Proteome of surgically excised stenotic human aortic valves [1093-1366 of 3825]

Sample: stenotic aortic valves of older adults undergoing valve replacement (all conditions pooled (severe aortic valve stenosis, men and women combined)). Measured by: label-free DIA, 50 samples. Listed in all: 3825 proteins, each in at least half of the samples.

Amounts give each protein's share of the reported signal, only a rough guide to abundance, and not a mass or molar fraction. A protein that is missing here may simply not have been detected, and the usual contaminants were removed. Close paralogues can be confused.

PRKACA/PRKACB: 52 ppm, seen in 49 of 50; NSFL1C: 52 ppm; CPXM2: 52 ppm; PRKAR2A: 52 ppm; SLC25A5: 52 ppm, seen in 49 of 50; MAT2B: 51 ppm; IGKV3-20: 51 ppm; ABCA8: 51 ppm, seen in 48 of 50; PABPC1/PABPC4: 51 ppm; USP7: 51 ppm, seen in 49 of 50; ETHE1: 51 ppm; ATP5F1D: 51 ppm; PDHB: 51 ppm; NDUFA4: 51 ppm, seen in 46 of 50; RPS7: 51 ppm; HEXA: 51 ppm; ARPC1A: 51 ppm; SDHB: 51 ppm; GUK1: 51 ppm; EIF6: 51 ppm; MAT2A: 51 ppm; STMN1: 50 ppm; ATP5MF: 50 ppm; SFRP2: 50 ppm.
LRRC17: 50 ppm; FBLN7: 50 ppm; WDFY1: 50 ppm; NIBAN2: 50 ppm; NAPA: 50 ppm; SDCBP: 50 ppm; ELAVL1: 50 ppm; NDUFA13: 50 ppm, seen in 49 of 50; IL17D: 50 ppm, seen in 47 of 50; PSMB4: 50 ppm; MRC1: 50 ppm; NDUFB10: 50 ppm; PRPS1: 50 ppm; LIMS3/LIMS4: 49 ppm; MOGS: 49 ppm; SPR: 49 ppm; VWA5A: 49 ppm; PPP3CA: 49 ppm; ANO6: 49 ppm; UQCRB: 49 ppm; RPS4X: 49 ppm; UBE2V1: 49 ppm, seen in 49 of 50; CAND1: 49 ppm; DHRS7: 49 ppm.
LMNB1: 49 ppm; RPS15A: 49 ppm, seen in 48 of 50; PSMF1: 49 ppm; SSB: 49 ppm; RBP1: 49 ppm; PHGDH: 49 ppm; FAM114A1: 49 ppm; MASP1: 49 ppm; COPA: 49 ppm; RAB18: 49 ppm; SUCLA2: 49 ppm; IGHV4-30-4/IGHV4-59/IGHV4-34/…: 49 ppm; FKBP3: 48 ppm; PRSS23: 48 ppm; IGHV4-28: 48 ppm, seen in 49 of 50; IDH3A: 48 ppm; AQP1: 48 ppm; C1RL: 48 ppm; CNRIP1: 48 ppm; PROZ: 48 ppm, seen in 48 of 50; HINT2: 48 ppm; TSPO: 48 ppm; UQCRC2: 48 ppm; RAB21: 48 ppm.
UBE2M: 48 ppm; MGAT1: 48 ppm; CADM3: 48 ppm, seen in 49 of 50; PA2G4: 48 ppm; AP2A1: 48 ppm; SHBG: 47 ppm; ATP6V1G1: 47 ppm; MARCKSL1: 47 ppm; KDSR: 47 ppm; ADD3: 47 ppm; RPLP0P6/RPLP0: 47 ppm; LAMA4: 47 ppm; RAPH1: 47 ppm, seen in 47 of 50; GART: 47 ppm; FAM180A: 47 ppm, seen in 42 of 50; LRPAP1: 47 ppm; OXCT2/OXCT1: 47 ppm; GNAQ: 47 ppm; NAXE: 47 ppm; GPLD1: 47 ppm; GFUS: 47 ppm; PAICS: 46 ppm; PSMB3: 46 ppm; TGFB1I1: 46 ppm.
BLMH: 46 ppm; SNX2: 46 ppm; S100A16: 46 ppm; PMM2: 46 ppm; RPS13: 46 ppm; EMILIN2: 46 ppm; DPP7: 46 ppm; RECK: 46 ppm; LAMA5: 46 ppm; FUS: 46 ppm; NRP1: 46 ppm; UBE2I: 45 ppm; SEPTIN9: 45 ppm; FN3K: 45 ppm, seen in 49 of 50; SGCE: 45 ppm; FBLIM1: 45 ppm; TIMP2: 45 ppm; EHD4: 45 ppm; DDX1: 45 ppm; HNRNPUL1: 45 ppm; ACP1: 45 ppm; FIS1: 45 ppm; CISD1: 45 ppm; CNBP: 45 ppm.
FABP4: 45 ppm; LANCL1: 45 ppm; RTCB: 45 ppm; RAB31: 45 ppm; PLBD2: 44 ppm; HIBADH: 44 ppm; ENTPD1: 44 ppm; MINPP1: 44 ppm; PREP: 44 ppm; SFRP1: 44 ppm; ALDH16A1: 44 ppm; CTSA: 44 ppm; AP2M1: 44 ppm; CD276: 44 ppm; ATOX1: 44 ppm; EIF2S1: 44 ppm; GM2A: 44 ppm, seen in 46 of 50; NIT1: 44 ppm; MAPRE1: 44 ppm; ITGB2: 44 ppm; LSM2: 44 ppm; RUVBL1: 44 ppm; GNPDA1: 43 ppm; ITGA3: 43 ppm.
TMEM205: 43 ppm; STOML2: 43 ppm; ICAM1: 43 ppm; IGLV7-46: 43 ppm; PLEKHO2: 43 ppm; MTDH: 43 ppm; SPPL2A: 43 ppm, seen in 49 of 50; PSMC2: 43 ppm; NIT2: 43 ppm; ACAT2: 43 ppm; PRNP: 43 ppm; SPCS2: 43 ppm; C1QBP: 43 ppm; PGM3: 43 ppm; PSMB2: 43 ppm; OAT: 43 ppm; SNCG: 43 ppm; EDF1: 43 ppm; AGRN: 42 ppm; ACOT9: 42 ppm; SORBS1: 42 ppm; DARS1: 42 ppm; PYGL: 42 ppm; CA5B: 42 ppm.
GSS: 42 ppm; MTAP: 42 ppm; ATP5PB: 42 ppm; SYNPO: 42 ppm; CHST6: 42 ppm; LTF: 42 ppm; STEAP4: 42 ppm, seen in 49 of 50; ATP6V1A: 42 ppm; PCNA: 42 ppm; F13B: 42 ppm; ACADM: 42 ppm; DPP3: 42 ppm; EEF1B2: 42 ppm, seen in 47 of 50; BOLA2: 42 ppm; SACM1L: 42 ppm; PFKL: 42 ppm; ATP6V1B2: 42 ppm; CYBA: 41 ppm, seen in 47 of 50; NECAP2: 41 ppm, seen in 47 of 50; ESYT1: 41 ppm; TXNRD1: 41 ppm; FSTL1: 41 ppm; FCN3: 41 ppm; PAK2: 41 ppm.
MECP2: 41 ppm, seen in 49 of 50; FTL: 41 ppm; IGHV3-43: 41 ppm; PSMA2: 41 ppm; ECH1: 41 ppm; APEH: 41 ppm; PICALM: 41 ppm; TOLLIP: 41 ppm; YAP1: 41 ppm, seen in 39 of 50; RPS9: 41 ppm, seen in 47 of 50; PDLIM4: 41 ppm; UFD1: 41 ppm; RPS2: 41 ppm; EEF1D: 41 ppm; DDB1: 40 ppm; FOLR2: 40 ppm; MXRA8: 40 ppm; SSR1: 40 ppm; FGL2: 40 ppm; PEF1: 40 ppm; HMGN1: 40 ppm; FUNDC2: 40 ppm, seen in 49 of 50; NDUFV2: 40 ppm; AAMDC: 40 ppm, seen in 49 of 50.
DCTN3: 40 ppm; TFRC: 40 ppm; SEC24D: 40 ppm; ANK2: 40 ppm, seen in 49 of 50; RPS3A: 39 ppm; NUDC: 39 ppm, seen in 49 of 50; COPZ1: 39 ppm; FH: 39 ppm; STAT5A/STAT5B: 39 ppm; RBBP4: 39 ppm; CPNE1: 39 ppm, seen in 48 of 50; RP2: 39 ppm; FAU: 39 ppm, seen in 49 of 50; LIN7A/LIN7C: 39 ppm; UQCRH: 39 ppm; HP1BP3: 39 ppm, seen in 49 of 50; NAPRT: 39 ppm; SNX5: 39 ppm; FLOT1: 39 ppm; PSMD5: 39 ppm; POR: 39 ppm; ME1: 38 ppm; NENF: 38 ppm; IGF1: 38 ppm.
CHST14: 38 ppm; METRNL: 38 ppm; RAP2B: 38 ppm; TES: 38 ppm; AP2A2: 38 ppm; LAMTOR5: 38 ppm, seen in 47 of 50; ACLY: 38 ppm; RPS27/RPS27L: 38 ppm; PDIA4: 38 ppm; APOC4: 38 ppm; GSTT1: 38 ppm, seen in 40 of 50; YKT6: 38 ppm; SH3GL2/SH3GL1: 38 ppm, seen in 43 of 50; PRXL2A: 38 ppm; SNRPD2: 38 ppm; H6PD: 38 ppm; OMD: 38 ppm, seen in 49 of 50; SRP14: 38 ppm; PSMD7: 38 ppm, seen in 46 of 50; SH3GLB1: 37 ppm; PSMB8: 37 ppm; COPE: 37 ppm; GAS6: 37 ppm; SCO1: 37 ppm, seen in 47 of 50.
NARS1: 37 ppm; GMPPA: 37 ppm; CSPG4: 37 ppm; TAX1BP3: 37 ppm; M6PR: 37 ppm; TM9SF3: 37 ppm; SPON2: 37 ppm, seen in 43 of 50; FHL2: 37 ppm; CD46: 37 ppm, seen in 49 of 50; IMPDH2: 37 ppm.